CD99 (CD99 antigen) in Homo sapiens [P14209] (entries 1 to 237 of 712)

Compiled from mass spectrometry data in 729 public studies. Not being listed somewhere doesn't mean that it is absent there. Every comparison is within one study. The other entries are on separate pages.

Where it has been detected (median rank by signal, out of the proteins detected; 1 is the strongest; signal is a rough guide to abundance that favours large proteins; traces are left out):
* Ewing sarcoma cells	rank 150 of 7300 (1 study)
* stem cell-derived islets	rank 230 of 4700 (1 study)
* H460 cells	rank 220 of 3000 (1 study)
* BEAS-2B cells	rank 240 of 2600 (1 study)
* brown adipocytes	rank 300 of 3100 (1 study)
* RCC4 cells	rank 440 of 6300 (1 study)
* telencephalic organoids	rank 450 of 5900 (1 study)
* CD4+ CAR-T cells	rank 420 of 5100 (1 study)
* aortic valve	rank 380 of 3800 (1 study)
* peripheral blood leukocytes	rank 400 of 4100 (1 study)
* lentoid bodies	rank 660 of 8700 (1 study)
* amniotic fluid cells	rank 380 of 2700 (1 study)
* CD8+ CAR-T cells	rank 600 of 6400 (1 study)
* coronary artery smooth muscle cells	rank 560 of 3800 (1 study)
* muscle-tendon tissue	rank 510 of 3000 (1 study)
* A549-ACE2 cells (Homo sapiens with Severe acute respiratory syndrome-related coronavirus)	rank 700 of 5700 (1 study)
* urine	rank 460 of 2200 (5 studies, 17 to 880)
* endothelial colony forming cells	rank 890 of 8300 (1 study)
* cholangiocytes	rank 840 of 7500 (1 study)
* adipose-derived stem cells	rank 550 of 3100 (1 study)
* intestine	rank 460 of 2200 (1 study)
* HFFF2 cells	rank 820 of 6700 (1 study)
* iPSC-derived cardiomyocytes	rank 680 of 4600 (6 studies, 210 to 1400)
* amnion	rank 460 of 2100 (1 study)
* pancreatic islets	rank 730 of 5200 (2 studies, 540 to 920)
* dermal fibroblasts	rank 770 of 5300 (8 studies, middle half 610 to 1300)
* myoblasts (Homo sapiens with Zika virus)	rank 600 of 3300 (1 study)
* hCMEC/D3 cells	rank 820 of 5500 (2 studies, 380 to 1300)
* lymphoma cell lines	rank 1100 of 9100 (1 study)
* myoblasts	rank 670 of 3400 (1 study)
* HFF-1 cells	rank 800 of 4700 (4 studies, 530 to 1200)
* iPSC-derived cardiac cells	rank 990 of 6800 (1 study)
* iPSC-derived myoblasts	rank 920 of 5700 (1 study)
* myotubes	rank 740 of 3700 (2 studies, 430 to 1000)
* granulosa cells	rank 780 of 4000 (4 studies, 410 to 3100)
* KGN cells	rank 790 of 4100 (3 studies, 710 to 1400)
* HSMM-C3 cells	rank 810 of 4100 (1 study)
* acute myeloid leukemia cells	rank 840 of 4300 (1 study)
* esophageal epithelium	rank 660 of 2500 (1 study)
* induced hepatocytes	rank 1000 of 5900 (1 study)
* skin-derived mast cells	rank 850 of 4100 (1 study)
* 3D bone model	rank 770 of 3300 (1 study)
* IMR-90 cells	rank 1100 of 7500 (1 study)
* umbilical vein endothelial cells	rank 980 of 5400 (5 studies, 530 to 3600)
* blood	rank 790 of 3400 (1 study)
* cerebrospinal fluid	rank 400 of 890 (10 studies, middle half 220 to 560)
* femoral artery	rank 830 of 3600 (1 study)
* blood plasma	rank 390 of 750 (2 studies, 370 to 410)
* BeWo b30 cells	rank 910 of 4000 (1 study)
* Kasumi-1 cells	rank 1000 of 5200 (2 studies, 760 to 1300)
* bone marrow mesenchymal progenitor cells	rank 850 of 3500 (1 study)
* colon submucosa/wall	rank 810 of 3000 (1 study)
* keratinocytes	rank 940 of 4000 (3 studies, 730 to 2500)
* SupT1 cells	rank 720 of 2300 (1 study)
* subcutaneous adipose tissue	rank 720 of 2200 (3 studies, 570 to 850)
* HEK293T cells (Homo sapiens with Severe acute respiratory syndrome coronavirus 2)	rank 1100 of 5200 (1 study)
* SEM cells	rank 1400 of 8100 (1 study)
* HUVEC	rank 1300 of 6400 (4 studies, 310 to 2800)
* HSB-2 cells	rank 900 of 3300 (1 study)
* colorectal adenoma	rank 1100 of 5200 (2 studies, 1000 to 1300)
* meibomian gland carcinoma cells	rank 980 of 3800 (1 study)
* RERF-LC-KJ cells	rank 920 of 3300 (1 study)
* SGBS preadipocytes	rank 820 of 2600 (1 study)
* neural stem cells	rank 1500 of 8400 (2 studies, 1000 to 2000)
* double-positive cells	rank 1200 of 5800 (1 study)
* U937 cells	rank 1200 of 5400 (4 studies, 1100 to 3200)
* T cells	rank 1000 of 3700 (3 studies, 910 to 1200)
* jejunal enteroids	rank 1400 of 6700 (1 study)
* PEER cells	rank 960 of 3400 (1 study)
* glioblastoma tumor	rank 930 of 3100 (1 study)
* skin fibroblasts	rank 1100 of 4100 (7 studies, 380 to 1900)
* bronchial epithelial cells (Homo sapiens with Severe acute respiratory syndrome-related coronavirus)	rank 1200 of 5400 (1 study)
* leukemic stem/progenitor cells	rank 1500 of 7800 (1 study)
* KG-1 cells	rank 1300 of 6000 (1 study)
* BJ-5ta cells	rank 1400 of 6400 (1 study)
* monocyte-derived macrophages	rank 1300 of 5700 (5 studies, 420 to 2700)
* HFF-1 cells (Homo sapiens with Monkeypox virus)	rank 940 of 3000 (1 study)
* MEG-01 cells	rank 1500 of 7300 (2 studies, 1300 to 1600)
* A549-ACE2 cells	rank 1300 of 5400 (2 studies, 740 to 1800)
* colon	rank 1100 of 4400 (4 studies, 790 to 1900)
* choroid plexus organoids	rank 1400 of 6300 (1 study)
* SCC-25 cells	rank 990 of 3300 (1 study)
* lung	rank 1300 of 5300 (4 studies, 580 to 2000)
* aortic smooth muscle cells	rank 1300 of 5300 (1 study)
* SU-DIPGXIII cells	rank 900 of 2600 (1 study)
* bronchial epithelial cells (Homo sapiens with Severe acute respiratory syndrome coronavirus 2)	rank 1300 of 5400 (1 study)
* fibroblasts (Homo sapiens with Murine respirovirus)	rank 1500 of 7300 (1 study)
* A549-ACE2 cells (Homo sapiens with Severe acute respiratory syndrome coronavirus 2)	rank 1300 of 5400 (2 studies, 750 to 1800)
* glioblastoma stem cells	rank 960 of 2900 (2 studies, 680 to 1200)
* ABC-1 cells	rank 1000 of 3300 (1 study)
* DLD-1 cells	rank 1400 of 6400 (4 studies, 1300 to 1700)
* SaOS-2 cells	rank 1500 of 7000 (1 study)
* right atrial appendage	rank 1100 of 3900 (1 study)
* HepaRG cells	rank 880 of 2400 (1 study)
* platelets	rank 1000 of 3300 (4 studies, 690 to 1900)
* CD8+ T cells	rank 840 of 2100 (2 studies, 390 to 1300)
* memory T cells	rank 1400 of 5500 (1 study)
* bone marrow stromal cells	rank 960 of 2800 (2 studies, 560 to 1400)
* AML cells	rank 1400 of 6000 (3 studies, 1100 to 4500)
* HMy2.C1R cells	rank 1600 of 7700 (1 study)
* brain	rank 1400 of 5700 (2 studies, 1100 to 1700)
* iPSC-derived astrocytes (Homo sapiens with JC polyomavirus)	rank 1600 of 7600 (1 study)
* HFFF-TERT fibroblasts (Homo sapiens with human cytomegalovirus)	rank 1400 of 5800 (1 study)
* left ventricle myocardium	rank 800 of 1800 (2 studies, 490 to 1100)
* MCF10A cells	rank 1300 of 4900 (6 studies, 880 to 5000)
* hepatic stellate cells	rank 1500 of 6400 (1 study)
* EBC-1 cells	rank 1600 of 7100 (1 study)
* visceral adipose tissue	rank 900 of 2300 (3 studies, 710 to 920)
* coronary artery endothelial cells	rank 1200 of 3900 (2 studies, 690 to 1700)
* Jurkat cells	rank 1400 of 5600 (15 studies, middle half 890 to 2100)
* mesenchymal stem cells	rank 1400 of 5400 (2 studies, 1400 to 1500)
* OMM2.3 cells	rank 1100 of 3300 (1 study)
* liver	rank 1400 of 4800 (11 studies, middle half 1100 to 1800)
* ascending colon	rank 930 of 2300 (1 study)
* MelJuSo cells	rank 1600 of 6700 (1 study)
* synovial fibroblasts	rank 1300 of 4100 (2 studies, 120 to 2400)
* HGEK-16 gingival keratinocytes (Homo sapiens with Aggregatibacter actinomycetemcomitans)	rank 1200 of 3300 (1 study)
* ERα-CALUX cells	rank 1400 of 4700 (1 study)
* SCC61 cells	rank 1200 of 3300 (1 study)
* RD cells	rank 1800 of 7700 (2 studies, 1400 to 2200)
* OCI-AML5 cells	rank 1600 of 5900 (1 study)
* NB4 cells	rank 1600 of 6000 (1 study)
* KG-1a cells	rank 1600 of 6000 (1 study)
* blood outgrowth endothelial cells	rank 1900 of 8300 (1 study)
* brainstem	rank 1300 of 4000 (1 study)
* cardiac endothelial cells	rank 1900 of 8400 (1 study)
* HFF-1 cells (Homo sapiens with Human betaherpesvirus 5)	rank 1500 of 5100 (1 study)
* HGEK-16 gingival keratinocytes (Homo sapiens with Aggregatibacter aphrophilus)	rank 1200 of 3300 (1 study)
* thymus	rank 1200 of 3100 (1 study)
* EGI-1 cells	rank 1600 of 5800 (1 study)
* Hs 766T cells	rank 1000 of 2400 (2 studies, 920 to 1200)
* pluripotent stem cell-derived neurons	rank 1300 of 4100 (1 study)
* mobilized peripheral blood CD34+ cells	rank 1900 of 8300 (1 study)
* RPE-1 cells	rank 1400 of 4600 (1 study)
* 451Lu cells	rank 1300 of 4000 (1 study)
* neurons	rank 1600 of 5800 (1 study)
* pancreatic tumor	rank 2000 of 8200 (2 studies, 1100 to 2800)
* ovarian tumor	rank 1900 of 7300 (3 studies, 1300 to 2500)
* head and neck squamous cell carcinoma tumor	rank 2100 of 9200 (1 study)
* HSC-6 cells	rank 1200 of 3200 (1 study)
* kidney endothelial cells	rank 2000 of 8500 (1 study)
* neural stem cell spheroids	rank 1100 of 2600 (1 study)
* RKO cells	rank 1800 of 7000 (3 studies, 1800 to 2600)
* T-ALL cells	rank 1900 of 7500 (1 study)
* fibroblasts	rank 1800 of 6800 (5 studies, 1200 to 3100)
* CCRF-CEM cells	rank 1300 of 3600 (1 study)
* BT40 cells	rank 1500 of 4600 (1 study)
* U251 cells	rank 1600 of 5400 (1 study)
* internal thoracic artery endothelial cells	rank 1200 of 3000 (1 study)
* OCI-AML2 cells	rank 1600 of 5200 (2 studies, 1500 to 1700)
* HGEK-16 gingival keratinocytes	rank 1200 of 3100 (1 study)
* AC16 cells	rank 1800 of 6500 (2 studies, 1400 to 2200)
* bronchial epithelial cells	rank 1400 of 3700 (3 studies, 670 to 2100)
* cardiac organoids	rank 1800 of 6600 (1 study)
* HPNE cells	rank 1600 of 4900 (1 study)
* liver sinusoidal endothelial cells	rank 1900 of 6800 (1 study)
* mammary xenograft tumor (Homo sapiens with Mus musculus)	rank 2000 of 8100 (1 study)
* melanoma	rank 2000 of 7300 (3 studies, 950 to 4700)
* Huh7 xenograft tumor (Homo sapiens with Mus musculus)	rank 1500 of 4400 (1 study)
* infrarenal aorta	rank 1100 of 2300 (1 study)
* left atrium	rank 1700 of 5300 (1 study)
* iPSC-derived dopaminergic neurons	rank 2200 of 8800 (1 study)
* HGEK-16 gingival keratinocytes (Homo sapiens with Aggregatibacter aphrophilus with Aggregatibacter actinomycetemcomitans)	rank 1300 of 3300 (1 study)
* reticulocytes	rank 790 of 1200 (1 study)
* SW48 cells	rank 1400 of 3400 (1 study)
* bronchoalveolar lavage fluid	rank 1000 of 2000 (1 study)
* colon organoids	rank 1600 of 4800 (2 studies, 670 to 2600)
* lung endothelial cells	rank 2200 of 8500 (1 study)
* liver endothelial cells	rank 2200 of 8400 (1 study)
* H226 cells	rank 1300 of 3100 (1 study)
* UT-7 cells	rank 1800 of 5900 (1 study)
* CD8+ T cell clones	rank 1300 of 2800 (1 study)
* DKFZ-BT40 cells	rank 1800 of 5600 (1 study)
* ME-1 cells	rank 1800 of 5800 (1 study)
* LX-2 cells	rank 2000 of 7300 (2 studies, 940 to 3100)
* HCT-15 cells	rank 1800 of 5900 (2 studies, 760 to 2900)
* HEK293T cells	rank 1800 of 5400 (19 studies, middle half 1400 to 2600)
* high-grade glioma	rank 1700 of 4600 (1 study)
* rectal cancer	rank 1600 of 4000 (1 study)
* MOLT-4 cells	rank 1900 of 5600 (2 studies, 1600 to 2100)
* CuFi-5 cells	rank 1500 of 3700 (1 study)
* aortic endothelial cells	rank 2000 of 6100 (2 studies, 1700 to 2200)
* endothelial cells	rank 1600 of 4300 (1 study)
* cerebral organoids	rank 2000 of 6500 (4 studies, 1100 to 5000)
* urinary bladder	rank 1700 of 4600 (1 study)
* adipose tissue mast cells	rank 1400 of 3000 (1 study)
* enteroids	rank 2000 of 6300 (1 study)
* lung microvascular endothelial cells	rank 1700 of 4600 (1 study)
* THP-1 cells	rank 2000 of 6100 (7 studies, 810 to 3500)
* soleus muscle	rank 2000 of 5800 (1 study)
* podocytes	rank 1300 of 2400 (1 study)
* SKM-1 cells	rank 2000 of 6000 (1 study)
* colorectal tumor	rank 2100 of 6600 (2 studies, 2000 to 2300)
* SD-1 cells	rank 2000 of 5700 (1 study)
* skin mast cells	rank 1400 of 2900 (1 study)
* NT2 cells	rank 2100 of 6100 (2 studies, 1000 to 3100)
* frontal lobe	rank 1400 of 3000 (1 study)
* iPSC-derived astrocytes	rank 2200 of 6900 (3 studies, 570 to 2800)
* HepG2 cells	rank 2100 of 6400 (12 studies, middle half 1400 to 3100)
* THP-1 macrophages	rank 2000 of 5500 (4 studies, 1100 to 3800)
* mitral valve	rank 1400 of 3000 (1 study)
* U2OS cells	rank 2200 of 6600 (5 studies, 1400 to 4200)
* peripheral blood mononuclear cells	rank 2100 of 6100 (4 studies, 380 to 2600)
* skin	rank 1700 of 3700 (5 studies, 1100 to 2700)
* PC-3 cells	rank 2400 of 7500 (4 studies, 2200 to 3400)
* temporal artery	rank 1800 of 4200 (1 study)
* interventricular septum	rank 2000 of 5400 (1 study)
* HFFF-TERT fibroblasts	rank 2300 of 6900 (2 studies, 2000 to 2600)
* brain endothelial cells	rank 2600 of 8500 (1 study)
* hepatocyte spheroids	rank 1600 of 3100 (2 studies, 1200 to 2000)
* CD34+ hematopoietic stem/progenitor cells	rank 2300 of 7000 (1 study)
* naive T cells	rank 2100 of 5400 (1 study)
* ReN-derived astrocytes	rank 1400 of 2300 (1 study)
* HFFF-TERT fibroblasts (Homo sapiens with Vaccinia virus)	rank 2400 of 6900 (2 studies, 2000 to 2800)
* regulatory T cells	rank 1600 of 3100 (1 study)
* OCI-AML3 cells	rank 1900 of 4300 (3 studies, 1400 to 2200)
* glomerulus	rank 1500 of 2700 (2 studies, 880 to 2100)
* ACH-3P cells	rank 1400 of 2600 (1 study)
* Ewing sarcoma xenograft tumors (Homo sapiens with Mus musculus)	rank 2100 of 5600 (1 study)
* colorectal cancer organoids	rank 2300 of 6400 (1 study)
* jejunal mucosa	rank 2300 of 6400 (1 study)
* LNCaP cells	rank 1900 of 4300 (2 studies, 1200 to 2600)
* colon mucosa	rank 1800 of 3700 (4 studies, 1100 to 2200)
* HEK293 cells	rank 2400 of 6900 (25 studies, middle half 1600 to 3000)
* pancreatic tumor stroma	rank 1300 of 1900 (1 study)
* glioblastoma	rank 2000 of 5000 (4 studies, 1300 to 4000)
* dermal lymphatic endothelial cells	rank 2000 of 4600 (1 study)
* pancreatic β-like cell spheroids	rank 1400 of 2400 (1 study)
* thyroid	rank 1300 of 1900 (1 study)
* LS1034 cells	rank 2600 of 7900 (1 study)
* bile duct	rank 2000 of 4600 (1 study)
* RH36 cells	rank 1900 of 4300 (1 study)
* olfactory bulb	rank 1700 of 3300 (1 study)
* HPB-ALL cells	rank 1700 of 3200 (1 study)
* Tig120 fibroblasts	rank 1700 of 3500 (1 study)
* bone marrow mesenchymal stromal cells	rank 2100 of 4800 (2 studies, 1100 to 3000)
* SiHa cells (Homo sapiens with Human papillomavirus type 16)	rank 1900 of 3900 (1 study)